== Mus musculus Aqp2 Aquaporin-2 [P56402] ==

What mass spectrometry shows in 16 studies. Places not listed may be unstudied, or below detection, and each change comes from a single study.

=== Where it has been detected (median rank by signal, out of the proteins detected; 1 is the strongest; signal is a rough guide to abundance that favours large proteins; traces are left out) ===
  kidney tubules	#1700 of 6100 (2 studies, 1400 to 2000)
  kidney	#2700 of 6600 (13 studies, middle half 2100 to 3200)

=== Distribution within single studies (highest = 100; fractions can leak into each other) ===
  kidney 100, brain 4, liver 3

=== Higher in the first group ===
  kidney of C57BL/6J mice; 4 weeks vs 1 week of age: 3.2× (n=10)

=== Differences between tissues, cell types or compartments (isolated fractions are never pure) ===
  Mus musculus; kidney vs brain: 22× higher (n=2)
  Mus musculus nuclear extract; kidney vs liver, ZT4: quantified only in Kidney ZT4 (n=3)
  Mus musculus nuclear extract; kidney vs liver, ZT7: quantified only in Kidney ZT7 (n=3)